Ubiquitin conjugation factor E4 (NCU03357), Neurospora crassa

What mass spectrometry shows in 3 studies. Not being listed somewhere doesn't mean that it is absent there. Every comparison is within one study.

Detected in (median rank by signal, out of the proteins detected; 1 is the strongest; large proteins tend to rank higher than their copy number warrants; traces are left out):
mycelium | no. 780 of 3600 (1 study)
conidia | no. 830 of 3600 (1 study)
cultured cells | no. 1100 of 3200 (2 studies, 870 to 1300)